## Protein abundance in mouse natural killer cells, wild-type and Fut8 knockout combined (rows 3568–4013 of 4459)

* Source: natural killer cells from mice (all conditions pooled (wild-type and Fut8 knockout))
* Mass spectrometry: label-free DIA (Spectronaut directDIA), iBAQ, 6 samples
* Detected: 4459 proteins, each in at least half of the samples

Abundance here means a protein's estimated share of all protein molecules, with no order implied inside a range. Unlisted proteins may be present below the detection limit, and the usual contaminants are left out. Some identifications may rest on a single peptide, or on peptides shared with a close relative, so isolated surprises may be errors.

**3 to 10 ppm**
gene,protein id,protein
1520401A03Rik,A0A0J9YVH6,RIKEN cDNA 1520401A03 gene
Abca2,A2AJ26,ATP-binding cassette sub-family A member 2
Abhd10,Q6PE15,"Palmitoyl-protein thioesterase ABHD10, mitochondrial"
Abraxas1,Q8BPZ8,BRCA1-A complex subunit Abraxas 1
Accs,A2AIG8,1-aminocyclopropane-1-carboxylate synthase-like protein 1
Acox1,Q9R0H0,Peroxisomal acyl-coenzyme A oxidase 1
Adck1,Q9D0L4,AarF domain-containing protein kinase 1
Aen,Q9CZI9,Apoptosis-enhancing nuclease
Ahdc1,Q6PAL7,Transcription factor Gibbin
Alg11,Q3TZM9,"GDP-Man:Man(3)GlcNAc(2)-PP-Dol alpha-1,2-mannosyltransferase"
Alg9,Q8VDI9,"Alpha-1,2-mannosyltransferase ALG9"
Amfr,Q9R049,E3 ubiquitin-protein ligase AMFR
Ap5z1,Q3U829,AP-5 complex subunit zeta-1
Arrb1,F7DF62,Beta-arrestin-1
Atad2b,E9Q166,"ATPase family, AAA domain-containing 2B"
Atf7ip,Q7TT18,Activating transcription factor 7-interacting protein 1
Atg101,Q9D8Z6,Autophagy-related protein 101
Atxn3,Q9CVD2,Ataxin-3
Aurka,P97477,Aurora kinase A
Azi2,Q9QYP6,5-azacytidine-induced protein 2
Birc5,O70201,Baculoviral IAP repeat-containing protein 5
Bloc1s6,Q9R0C0,Biogenesis of lysosome-related organelles complex 1 subunit 6
Bmp2k,Q91Z96,BMP-2-inducible protein kinase
Brd7,O88665,Bromodomain-containing protein 7
Brms1,Q99N20,Breast cancer metastasis-suppressor 1 homolog
Btaf1,E9QAE3,B-TFIID TATA-box-binding protein-associated factor 1
Capn7,Q9R1S8,Calpain-7
Casp2,P29594,Caspase-2
Ccnt1,Q9QWV9,Cyclin-T1
Cd2,P08920,T-cell surface antigen CD2
Cd38,P56528,ADP-ribosyl cyclase/cyclic ADP-ribose hydrolase 1
Cdyl,Q9WTK2,Chromodomain Y-like protein
Cep43,Q66JX5,Centrosomal protein 43
Chd2,E9PZM4,Chromodomain-helicase-DNA-binding protein 2
Chd8,Q09XV5,Chromodomain-helicase-DNA-binding protein 8
Chpf,Q6IQX7,Chondroitin sulfate synthase 2
Clip2,Q9Z0H8,CAP-Gly domain-containing linker protein 2
Cstf2t,Q8C7E9,Cleavage stimulation factor subunit 2 tau variant
Dalrd3,Q6PJN8,DALR anticodon-binding domain-containing protein 3
Dcaf1,Q80TR8,DDB1- and CUL4-associated factor 1
Ddx28,Q9CWT6,Probable ATP-dependent RNA helicase DDX28
Ddx49,Q4FZF3,Probable ATP-dependent RNA helicase DDX49
Dip2b,Q3UH60,Disco-interacting protein 2 homolog B
Dixdc1,Q80Y83,Dixin
Dmac2l,Q9CRA7,"ATP synthase subunit s, mitochondrial"
Dnajb8,A0A0N4SVT8,DnaJ homolog subfamily B member 8
Dnajc15,Q78YY6,DnaJ homolog subfamily C member 15
Dnajc21,E9Q8D0,DnaJ homolog subfamily C member 21
Dph6,Q9CQ28,Diphthine--ammonia ligase
Dsn1,Q9CYC5,Kinetochore-associated protein DSN1 homolog
Dusp12,Q9D0T2,Dual specificity protein phosphatase 12
Dyrk1a,Q61214,Dual specificity tyrosine-phosphorylation-regulated kinase 1A
Ecd,Q9CS74,Protein ecdysoneless homolog
Egln1,Q91YE3,Egl nine homolog 1
Ehhadh,Q9DBM2,Peroxisomal bifunctional enzyme
Ell,O08856,RNA polymerase II elongation factor ELL
Entpd4,Q9DBT4,Ectonucleoside triphosphate diphosphohydrolase 4
Eogt,Q8BYW9,EGF domain-specific O-linked N-acetylglucosamine transferase
Epm2aip1,Q8VEH5,EPM2A-interacting protein 1
Ercc4,Q9QZD4,DNA repair endonuclease XPF
F5,O88783,Coagulation factor V
Fam210a,Q8BGY7,Protein FAM210A
Fam98c,E9PYD1,"Family with sequence similarity 98, member C"
Fanci,Q8K368,Fanconi anemia group I protein homolog
Faslg,P41047,Tumor necrosis factor ligand superfamily member 6
Fra10ac1,Q8BP78,Protein FRA10AC1 homolog
Fuca1,Q99LJ1,Tissue alpha-L-fucosidase
Gemin4,Q6P6L6,Gem (Nuclear organelle) associated protein 4
Gins2,Q9D600,DNA replication complex GINS protein PSF2
Gm16286,Q9CQX6,Predicted gene 16286
Gmeb1,Q9JL60,Glucocorticoid modulatory element-binding protein 1
Gpi1,A0A0U1RQ18,Glucose-6-phosphate isomerase
Gpsm1,Q6IR34,G-protein-signaling modulator 1
Grap,Q9CX99,GRB2-related adapter protein
Haus7,Q8BKT8,HAUS augmin-like complex subunit 7
Heatr6,Q6P1G0,HEAT repeat-containing protein 6
Hid1,Q8R1F6,Protein HID1
Hira,Q61666,Protein HIRA
Hirip3,Q8BLH7,HIRA-interacting protein 3
Il12rb2,P97378,Interleukin-12 receptor subunit beta-2
Il27ra,O70394,Interleukin-27 receptor subunit alpha
Ing1,Q9QXV3,Inhibitor of growth protein 1
Ino80e,A0A0U1RP99,INO80 complex subunit E
Ints2,Q80UK8,Integrator complex subunit 2
Iqgap3,F8VQ29,IQ motif-containing GTPase-activating protein 3
Irak2,Q8CFA1,Interleukin-1 receptor-associated kinase-like 2
Ireb2,Q811J3,Iron-responsive element-binding protein 2
Irgq,Q8VIM9,Immunity-related GTPase family Q protein
Itfg1,Q99KW9,T-cell immunomodulatory protein
Ivns1abp,Q920Q8,Influenza virus NS1A-binding protein homolog
Junb,P09450,Transcription factor JunB
Katnal1,Q8K0T4,Katanin p60 ATPase-containing subunit A-like 1
Kdelr2,Q9CQM2,ER lumen protein-retaining receptor 2
Kdm3b,Q6ZPY7,Lysine-specific demethylase 3B
Kdm5a,Q3UXZ9,Lysine-specific demethylase 5A
Klf13,Q9JJZ6,Krueppel-like factor 13
Klri1,B2KG20,Killer cell lectin-like receptor subfamily I member 1
Lars2,Q8VDC0,"Probable leucine--tRNA ligase, mitochondrial"
Leo1,Q5XJE5,RNA polymerase-associated protein LEO1
Lrrc14,Q8VC16,Leucine-rich repeat-containing protein 14
Maea,Q4VC33,E3 ubiquitin-protein transferase MAEA
Man2a2,Q8BRK9,Alpha-mannosidase 2x
Med10,A0A1Y7VMY2,Mediator of RNA polymerase II transcription subunit 10
Mettl21A,Q9CQL0,Protein N-lysine methyltransferase METTL21A
Mfsd1,Q9DC37,Lysosomal dipeptide transporter MFSD1
Mfsd6,D3Z183,Major facilitator superfamily domain-containing protein 6
Mlh1,Q9JK91,DNA mismatch repair protein Mlh1
Mmtag2,Q99LX5,Multiple myeloma tumor-associated protein 2 homolog
Mrpl33,Q9CQP0,Large ribosomal subunit protein bL33m
Mrpl54,Q9CPW3,Large ribosomal subunit protein mL54
Mthfsl,L7N466,5-formyltetrahydrofolate cyclo-ligase
Nbas,E9Q411,Neuroblastoma-amplified sequence
Nbn,Q9R207,Nibrin
Ncaph2,Q8BSP2,Condensin-2 complex subunit H2
Ncf2,O70145,Neutrophil cytosol factor 2
Nkap,Q9D0F4,NF-kappa-B-activating protein
Notch2,O35516,Neurogenic locus notch homolog protein 2
Nsd2,Q8BVE8,Histone-lysine N-methyltransferase NSD2
Nt5dc3,Q3UHB1,5'-nucleotidase domain-containing protein 3
Nubpl,Q9CWD8,Iron-sulfur cluster transfer protein NUBPL
Osbpl2,Q8BX94,Oxysterol-binding protein-related protein 2
Parp4,E9PYK3,Protein mono-ADP-ribosyltransferase PARP4
Patl1,Q3TC46,Protein PAT1 homolog 1
Pdp2,Q504M2,"[Pyruvate dehydrogenase [acetyl-transferring]]-phosphatase 2, mitochondrial"
Pdrg1,P59048,p53 and DNA damage-regulated protein 1
Pex13,Q9D0K1,Peroxisomal membrane protein PEX13
Pggt1b,Q8BUY9,Geranylgeranyl transferase type-1 subunit beta
Phactr4,Q501J7,Phosphatase and actin regulator 4
Phaf1,Q922R1,Phagosome assembly factor 1
Phf3,B2RQG2,PHD finger protein 3
Phkg2,Q9DB30,"Phosphorylase b kinase gamma catalytic chain, liver/testis isoform"
Plk1,Q07832,Serine/threonine-protein kinase PLK1
Polr3f,Q921X6,DNA-directed RNA polymerase III subunit RPC6
Prkcd,P28867,Protein kinase C delta type
Prodh,Q9WU79,"Proline dehydrogenase 1, mitochondrial"
Prr5,Q812A5,Proline-rich protein 5
Ptcd2,Q8R3K3,"Pentatricopeptide repeat-containing protein 2, mitochondrial"
Q8VE95,Q8VE95,UPF0598 protein C8orf82 homolog
Rabl3,Q9D4V7,Rab-like protein 3
Raf1,Q99N57,RAF proto-oncogene serine/threonine-protein kinase
Rbbp9,O88851,Serine hydrolase RBBP9
Rbm19,Q8R3C6,Probable RNA-binding protein 19
Rbmx2,Q8R0F5,"RNA-binding motif protein, X-linked 2"
Rcbtb2,Q99LJ7,RCC1 and BTB domain-containing protein 2
Relch,G3X9J4,RAB11-binding protein RELCH
Retreg1,Q8VE91,Reticulophagy regulator 1
Rfx5,Q9JL61,DNA-binding protein Rfx5
Rgs18,Q99PG4,Regulator of G-protein signaling 18
Riok3,Q9DBU3,Serine/threonine-protein kinase RIO3
RO60,O08848,RNA-binding protein Ro60
Rpp14,Q9CQH8,Ribonuclease P protein subunit p14
Rprd1a,Q8VDS4,Regulation of nuclear pre-mRNA domain-containing protein 1A
Rsbn1l,D3Z0K6,Round spermatid basic protein 1-like
Selenok,Q9JLJ1,Selenoprotein K
Selenon,D3Z2R5,Selenoprotein N
Setd1a,E9PYH6,Histone-lysine N-methyltransferase SETD1A
Sfswap,Q3USH5,"Splicing factor, suppressor of white-apricot homolog"
Slain2,Q8CI08,SLAIN motif-containing protein 2
Slfn9,B1ARD6,Schlafen family member 9
Smg6,P61406,Telomerase-binding protein EST1A
Smug1,Q6P5C5,Single-strand selective monofunctional uracil DNA glycosylase
Socs3,O35718,Suppressor of cytokine signaling 3
Spint2,Q9WU03,Kunitz-type protease inhibitor 2
Sppl2b,Q3TD49,Signal peptide peptidase-like 2B
Srd5a3,Q9WUP4,Polyprenal reductase
Ssh3,Q8K330,Protein phosphatase Slingshot homolog 3
St14,P56677,Suppressor of tumorigenicity 14 protein homolog
Strbp,Q91WM1,Spermatid perinuclear RNA-binding protein
Synj1,D3Z656,Phosphoinositide 5-phosphatase
Taf5l,Q91WQ5,TAF5-like RNA polymerase II p300/CBP-associated factor-associated factor 65 kDa subunit 5L
Taf8,Q9EQH4,Transcription initiation factor TFIID subunit 8
Taf9,Q8VI33,Transcription initiation factor TFIID subunit 9
Tapt1,Q4VBD2,Transmembrane anterior posterior transformation protein 1
Tbc1d22b,Q80VE5,"TBC1 domain family, member 22B"
Tdg,P56581,G/T mismatch-specific thymine DNA glycosylase
Tdp2,Q9JJX7,Tyrosyl-DNA phosphodiesterase 2
Telo2,Q9DC40,Telomere length regulation protein TEL2 homolog
Tgm2,P21981,Protein-glutamine gamma-glutamyltransferase 2
Thap11,Q9JJD0,THAP domain-containing protein 11
Tmf1,B9EKI3,TATA element modulatory factor
Tmlhe,Q91ZE0,"Trimethyllysine dioxygenase, mitochondrial"
Tnfrsf26,P83626,Tumor necrosis factor receptor superfamily member 26
Tpx2,A2APB8,Targeting protein for Xklp2
Trim65,Q8BFW4,E3 ubiquitin-protein ligase TRIM65
Trmt11,E9QKG3,tRNA (guanine(10)-N2)-methyltransferase homolog
Tsr3,Q5HZH2,18S rRNA aminocarboxypropyltransferase
Ttc5,Q99LG4,Tetratricopeptide repeat protein 5
Tut1,Q8R3F9,Speckle targeted PIP5K1A-regulated poly(A) polymerase
Ube2q1,Q7TSS2,Ubiquitin-conjugating enzyme E2 Q1
Ubr1,O70481,E3 ubiquitin-protein ligase UBR1
Utrn,E9Q6R7,Utrophin
Vps72,Q62481,Vacuolar protein sorting-associated protein 72 homolog
Wdr76,A6PWY4,WD repeat-containing protein 76
Wiz,F6ZBR8,Protein Wiz
Yaf2,Q99LW6,YY1-associated factor 2
Ythdc1,E9Q5K9,YTH domain-containing protein 1
Zc3h7a,E9PWW6,Zinc finger CCCH type-containing 7 A
Zdhhc17,Q80TN5,Palmitoyltransferase ZDHHC17
Znf148,Q61624,Zinc finger protein 148
Zzef1,A0A140LJ04,Zinc finger ZZ-type and EF-hand domain-containing protein 1

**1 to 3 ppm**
symbol,accession,protein name
Abcb10,Q9JI39,"ATP-binding cassette sub-family B member 10, mitochondrial"
Abt1,Q9QYL7,Activator of basal transcription 1
Actr8,Q8R2S9,Actin-related protein 8
Adipor1,Q91VH1,Adiponectin receptor protein 1
Aebp2,Q9Z248,Zinc finger protein AEBP2
Aifm2,Q8BUE4,Ferroptosis suppressor protein 1
Ak6,Q8VCP8,Adenylate kinase isoenzyme 6
Akap10,O88845,"A-kinase anchor protein 10, mitochondrial"
Akap11,E9Q777,A kinase (PRKA) anchor protein 11
Akr1c12,Q9JLI0,Aldo-keto reductase a
Akr1c19,G3X9Y6,"Aldo-keto reductase family 1, member C19"
Alg1,Q921Q3,Chitobiosyldiphosphodolichol beta-mannosyltransferase
Alkbh7,Q9D6Z0,"Alpha-ketoglutarate-dependent dioxygenase alkB homolog 7, mitochondrial"
Ankrd28,Q505D1,Serine/threonine-protein phosphatase 6 regulatory ankyrin repeat subunit A
Arf2,Q8BSL7,ADP-ribosylation factor 2
Arid4a,F8VPQ2,AT-rich interactive domain-containing protein 4A
Arl14ep,Q8BIX3,ARL14 effector protein
Armh3,Q6PD19,Armadillo-like helical domain-containing protein 3
Armt1,A6H630,Damage-control phosphatase ARMT1
Arsa,P50428,Arylsulfatase A
Atxn7l3b,Q3UD01,Ataxin-7-like protein 3B
B4galt5,Q9JMK0,"Beta-1,4-galactosyltransferase 5"
Bag3,Q9JLV1,BAG family molecular chaperone regulator 3
Bin3,Q9JI08,Bridging integrator 3
Bod1l,E9Q6J5,Biorientation of chromosomes in cell division protein 1-like 1
Bud13,Q8R149,BUD13 homolog
Caap1,Q8VDY9,Caspase activity and apoptosis inhibitor 1
Ccnd2,P30280,G1/S-specific cyclin-D2
Ccnl1,Q52KE7,Cyclin-L1
Cd3e,P22646,T-cell surface glycoprotein CD3 epsilon chain
Cdca3,Q99M54,Cell division cycle-associated protein 3
Cdca5,Q9CPY3,Sororin
Cdh13,Q9WTR5,Cadherin-13
Cdh17,Q9R100,Cadherin-17
Cdk19,Q8BWD8,Cyclin-dependent kinase 19
Cemip2,Q5FWI3,Cell surface hyaluronidase
Cenpc,P49452,Centromere protein C
Cic,Q924A2,Protein capicua homolog
Cln5,Q3UMW8,Bis(monoacylglycero)phosphate synthase CLN5
Cntrob,Q8CB62,Centrobin
Copz2,Q9JHH9,Coatomer subunit zeta-2
Crcp,O35427,DNA-directed RNA polymerase III subunit RPC9
Cwf19l2,Q8BG79,CWF19-like protein 2
Cxadr,P97792,Coxsackievirus and adenovirus receptor homolog
Cyp4f16,Q99N17,Cytochrome P450 CYP4F16
Dapk3,O54784,Death-associated protein kinase 3
Dars2,Q8BIP0,"Aspartate--tRNA ligase, mitochondrial"
Ddhd2,Q80Y98,Triacylglycerol hydrolase DDHD2
Dennd1b,Q3U1T9,DENN domain-containing protein 1B
Dennd3,A2RT67,DENN domain-containing protein 3
Dhrsx,Q8VBZ0,Polyprenol dehydrogenase
Dhx33,Q80VY9,ATP-dependent RNA helicase DHX33
Ears2,Q9CXJ1,"Nondiscriminating glutamyl-tRNA synthetase EARS2, mitochondrial"
Ece1,Q4PZA2,Endothelin-converting enzyme 1
Eeig1,Q78T81,Early estrogen-induced gene 1 protein
Elp6,Q8BK75,Elongator complex protein 6
Ep400,Q8CHI8,E1A-binding protein p400
Ercc3,P49135,General transcription and DNA repair factor IIH helicase/translocase subunit XPB
Esf1,Q3V1V3,ESF1 homolog
Fam120c,Q8C3F2,Constitutive coactivator of PPAR-gamma-like protein 2
Fastkd2,Q922E6,"FAST kinase domain-containing protein 2, mitochondrial"
Fbxo28,Q8BIG4,F-box only protein 28
Fut8,Q9WTS2,"Alpha-(1,6)-fucosyltransferase"
Gabpb2,P81069,GA-binding protein subunit beta-2
Gcc1,Q9D4H2,GRIP and coiled-coil domain-containing protein 1
Gemin2,Q9CQQ4,Gem-associated protein 2
Gm32717,A0A1W2P7S8,"Predicted gene, 32717"
Gnptab,Q69ZN6,N-acetylglucosamine-1-phosphotransferase subunits alpha/beta
Gpat4,Q8K2C8,Glycerol-3-phosphate acyltransferase 4
Grk6,A0A286YDA5,G protein-coupled receptor kinase
Gstm4,Q8R5I6,Glutathione S-transferase Mu 4
Gstp2,P46425,Glutathione S-transferase P 2
Gtf3c3,Q3TMP1,"General transcription factor IIIC, polypeptide 3"
Haus4,Q8BFT2,HAUS augmin-like complex subunit 4
Hdac10,Q6P3E7,Polyamine deacetylase HDAC10
Helz,Q6DFV5,Probable helicase with zinc finger domain
Hif1an,Q8BLR9,Hypoxia-inducible factor 1-alpha inhibitor
Hmmr,Q00547,Hyaluronan mediated motility receptor
Hmox1,P14901,Heme oxygenase 1
Hps6,Q8BLY7,BLOC-2 complex member HPS6
Hvcn1,Q3U2S8,Voltage-gated hydrogen channel 1
Il2ra,P01590,Interleukin-2 receptor subunit alpha
Incenp,Q9WU62,Inner centromere protein
Ints12,Q9D168,Integrator complex subunit 12
Itpk1,Q8BYN3,Inositol-tetrakisphosphate 1-kinase
Jade2,Q6ZQF7,E3 ubiquitin-protein ligase Jade-2
Kcnk5,Q9JK62,Potassium channel TASK2
Kdm5c,P41230,Lysine-specific demethylase 5C
Kdsr,Q6GV12,3-ketodihydrosphingosine reductase
Khdc4,Q3TCX3,KH homology domain-containing protein 4
Kif20a,P97329,Kinesin-like protein KIF20A
Klc4,Q9DBS5,Kinesin light chain 4
Kti12,Q9D1R2,Protein KTI12 homolog
Lair1,Q8BG84,Leukocyte-associated immunoglobulin-like receptor 1
Lgalsl,Q8VED9,Galectin-related protein
Lonp2,Q9DBN5,"Lon protease homolog 2, peroxisomal"
Lrrc41,Q8K1C9,Leucine-rich repeat-containing protein 41
Ltv1,Q6NSQ7,Protein LTV1 homolog
Map1lc3a,Q91VR7,Microtubule-associated protein 1 light chain 3 alpha
Map2k7,Q8CE90,Dual specificity mitogen-activated protein kinase kinase 7
Map4k2,Q61161,Mitogen-activated protein kinase kinase kinase kinase 2
Mapkap1,Q8BKH7,Target of rapamycin complex 2 subunit MAPKAP1
Maskbp3,F6RUI8,Multiple ankyrin repeats single KH domain-binding protein 3
Mcee,Q9D1I5,"Methylmalonyl-CoA epimerase, mitochondrial"
Med1,Q925J9,Mediator of RNA polymerase II transcription subunit 1
Med11,Q9D8C6,Mediator of RNA polymerase II transcription subunit 11
Med14,A2ABV5,Mediator of RNA polymerase II transcription subunit 14
Med17,Q8VCD5,Mediator of RNA polymerase II transcription subunit 17
Mef2a,Q60929,Myocyte-specific enhancer factor 2A
Mettl9,Q9EPL4,Protein-L-histidine N-pros-methyltransferase
Mfn2,Q80U63,Mitofusin-2
Mfsd14a,P70187,Hippocampus abundant transcript 1 protein
Mgst3,Q9CPU4,"Glutathione S-transferase 3, mitochondrial"
Mios,Q8VE19,GATOR2 complex protein MIOS
Mis12,Q9CY25,Protein MIS12 homolog
Mkln1,O89050,Muskelin
Mpg,Q04841,DNA-3-methyladenine glycosylase
Mphosph8,Q3TYA6,M-phase phosphoprotein 8
Mplkip,Q9D011,M-phase-specific PLK1-interacting protein
Mppe1,Q80XL7,Metallophosphoesterase 1
Mpv17l2,Q8VIK2,Mpv17-like protein 2
Mrm1,Q99J25,"rRNA methyltransferase 1, mitochondrial"
Mroh1,E0CZ22,Maestro heat-like repeat-containing protein family member 1
Mtif3,Q9CZD5,"Translation initiation factor IF-3, mitochondrial"
Myadm,O35682,Myeloid-associated differentiation marker
Naa16,Q9DBB4,"N-alpha-acetyltransferase 16, NatA auxiliary subunit"
Nat9,Q3UG98,Alpha/beta-tubulin-N-acetyltransferase 9
Nkiras2,Q9CR56,NF-kappa-B inhibitor-interacting Ras-like protein 2
Nktr,P30415,NK-tumor recognition protein
Nmnat3,Q99JR6,Nicotinamide/nicotinic acid mononucleotide adenylyltransferase 3
Nsl1,E9QME3,Kinetochore-associated protein NSL1 homolog
Nsun5,Q8K4F6,28S rRNA (cytosine-C(5))-methyltransferase
Nt5e,Q61503,5'-nucleotidase
Oma1,Q9D8H7,"Metalloendopeptidase OMA1, mitochondrial"
Optn,Q8K3K8,Optineurin
Orc3,Q9JK30,Origin recognition complex subunit 3
Orc4,O88708,Origin recognition complex subunit 4
Otud7b,B2RUR8,OTU domain-containing protein 7B
Pan2,Q8BGF7,PAN2-PAN3 deadenylation complex catalytic subunit Pan2
Panx1,Q9JIP4,Pannexin-1
Pcm1,Q9R0L6,Pericentriolar material 1 protein
Pde4a,O89084,"3',5'-cyclic-AMP phosphodiesterase 4A"
Pdzd11,Q9CZG9,PDZ domain-containing protein 11
Pdzd8,B9EJ80,PDZ domain-containing protein 8
Pfkm,P47857,"ATP-dependent 6-phosphofructokinase, muscle type"
Pgk2,P09041,Phosphoglycerate kinase 2
Pgm2l1,Q8CAA7,"Glucose 1,6-bisphosphate synthase"
Pgpep1,Q9ESW8,Pyroglutamyl-peptidase 1
Phf8,Q80TJ7,Histone lysine demethylase PHF8
Pigb,Q9JJQ0,"GPI alpha-1,2-mannosyltransferase 3"
Pik3r6,Q3U6Q4,Phosphoinositide 3-kinase regulatory subunit 6
Pole,Q9WVF7,DNA polymerase epsilon catalytic subunit A
Polr3b,P59470,DNA-directed RNA polymerase III subunit RPC2
Polr3k,Q9CQZ7,DNA-directed RNA polymerase III subunit RPC10
Prkrip1,Q9CWV6,PRKR-interacting protein 1
Prr14,Q7TPN9,Proline-rich protein 14
Psme4,Q5SSW2,Proteasome activator complex subunit 4
Pten,O08586,"Phosphatidylinositol 3,4,5-trisphosphate 3-phosphatase and dual-specificity protein phosphatase PTEN"
Ptpn4,Q9WU22,Tyrosine-protein phosphatase non-receptor type 4
Pus7l,Q8CE46,Pseudouridylate synthase PUS7L
Q3U6N9,Q3U6N9,UPF0488 protein C8orf33 homolog
Q80X32,Q80X32,UPF0461 protein C5orf24 homolog
Q8WUR0,Q8WUR0,Protein C19orf12 homolog
Qpctl,Q8BH73,Glutaminyl-peptide cyclotransferase-like protein
Qrsl1,Q9CZN8,"Glutamyl-tRNA(Gln) amidotransferase subunit A, mitochondrial"
Qsox2,Q3TMX7,Sulfhydryl oxidase 2
R3hdm1,E9Q9Q2,R3H domain-containing 1
Rai1,Q61818,Retinoic acid-induced protein 1
Rbks,Q8R1Q9,Ribokinase
Rbl1,Q64701,Retinoblastoma-like protein 1
Rbm43,Q99J64,RNA-binding protein 43
Rbm45,Q8BHN5,RNA-binding protein 45
Rgn,Q64374,Regucalcin
Rhbdd2,Q8VEK2,Rhomboid domain-containing protein 2
Rimoc1,Q8BR90,RAB7A-interacting MON1-CCZ1 complex subunit 1
Rinl,Q80UW3,Ras and Rab interactor-like protein
Rint1,Q8BZ36,RAD50-interacting protein 1
Rsbn1,Q80T69,Lysine-specific demethylase 9
Rybp,Q8CCI5,RING1 and YY1-binding protein
Sdhaf1,Q3U276,"Succinate dehydrogenase assembly factor 1, mitochondrial"
Sema4c,Q64151,Semaphorin-4C
Sfxn2,Q925N2,Sideroflexin-2
Sgf29,Q9DA08,SAGA-associated factor 29
Sh2b1,Q91ZM2,SH2B adapter protein 1
Shpk,Q9D5J6,Sedoheptulokinase
Slc16a6,B1AT66,Monocarboxylate transporter 7
Slc25a15,Q9WVD5,Mitochondrial ornithine transporter 1
Slc25a19,Q9DAM5,Mitochondrial thiamine pyrophosphate carrier
Slc35f2,Q7TML3,Solute carrier family 35 member F2
Slc43a3,A2AVZ9,Equilibrative nucleobase transporter 1
Slfn5,Q8CBA2,Schlafen family member 5
Smad3,Q8BUN5,Mothers against decapentaplegic homolog 3
Smad4,P97471,Mothers against decapentaplegic homolog 4
Smarcad1,Q04692,SWI/SNF-related matrix-associated actin-dependent regulator of chromatin subfamily A containing DEAD/H box 1
Smg1,Q8BKX6,Serine/threonine-protein kinase SMG1
Spout1,Q3UHX9,28S rRNA (uridine-N(3))-methyltransferase
Ssna1,Q9JJ94,Microtubule nucleation factor SSNA1
Stk32c,Q8QZV4,Serine/threonine-protein kinase 32C
Sytl3,Q99N48,Synaptotagmin-like protein 3
Tada1,Q99LM9,Transcriptional adapter 1
Taf13,P61216,Transcription initiation factor TFIID subunit 13
Tbc1d22a,Q8R5A6,TBC1 domain family member 22A
Tent2,Q91YI6,Poly(A) RNA polymerase GLD2
Thg1l,Q9CY52,Probable tRNA(His) guanylyltransferase
Tm2d2,Q8R0I4,TM2 domain-containing protein 2
Tmc5,Q32NZ6,Transmembrane channel-like protein 5
Tmco4,Q91WU4,Transmembrane and coiled-coil domain-containing protein 4
Tmem128,Q9CZB9,Transmembrane protein 128
Tmem164,Q6PHN7,Transmembrane protein 164
Tmem201,A2A8U2,Transmembrane protein 201
Tmem63a,Q91YT8,Mechanosensitive cation channel TMEM63A
Tnfrsf14,A0A1W2P7D5,Tumor necrosis factor receptor superfamily member 14
Tnfsf10,P50592,Tumor necrosis factor ligand superfamily member 10
Tprn,A2AI08,Taperin
Traf6,P70196,TNF receptor-associated factor 6
Trim32,Q8CH72,E3 ubiquitin-protein ligase TRIM32
Trmu,Q9DAT5,Mitochondrial tRNA-specific 2-thiouridylase 1
Trub1,Q8C0D0,Pseudouridylate synthase TRUB1
Tspan31,Q9CQ88,Tetraspanin-31
Ttf2,Q5NC05,Transcription termination factor 2
Tvp23b,Q9D8T4,Golgi apparatus membrane protein TVP23 homolog B
Tyw1,Q8BJM7,S-adenosyl-L-methionine-dependent tRNA 4-demethylwyosine synthase TYW1
Uevld,Q3U1V6,Ubiquitin-conjugating enzyme E2 variant 3
Uhrf2,Q7TMI3,E3 ubiquitin-protein ligase UHRF2
Unc5b,Q8K1S3,Netrin receptor UNC5B
Unk,Q8BL48,RING finger protein unkempt homolog
Urb2,E9Q7L1,URB2 ribosome biogenesis 2 homolog (S. cerevisiae)
Urm1,Q9D2P4,Ubiquitin-related modifier 1
Usp18,Q9WTV6,Ubl carboxyl-terminal hydrolase 18
Usp38,Q8BW70,Ubiquitin carboxyl-terminal hydrolase 38
Uvrag,Q8K245,UV radiation resistance-associated protein
Vps13a,Q5H8C4,Intermembrane lipid transfer protein VPS13A
Vps13c,Q8BX70,Intermembrane lipid transfer protein VPS13C
Wasf3,Q8VHI6,Actin-binding protein WASF3
Wbp4,Q61048,WW domain-binding protein 4
Wrap53,Q8VC51,Telomerase Cajal body protein 1
Wwox,Q91WL8,WW domain-containing oxidoreductase
Yeats4,Q9CR11,YEATS domain-containing protein 4
Yipf2,Q99LP8,Protein YIPF2
Ythdc2,B2RR83,3'-5' RNA helicase YTHDC2
Zdhhc13,Q9CWU2,Palmitoyltransferase ZDHHC13
Zdhhc5,Q8VDZ4,Palmitoyltransferase ZDHHC5
Zfp869,Q9DC47,Zinc finger protein 869
Zfyve1,Q810J8,Zinc finger FYVE domain-containing protein 1
Znf24,Q91VN1,Zinc finger protein 24
Znhit6,Q3UFB2,Box C/D snoRNA protein 1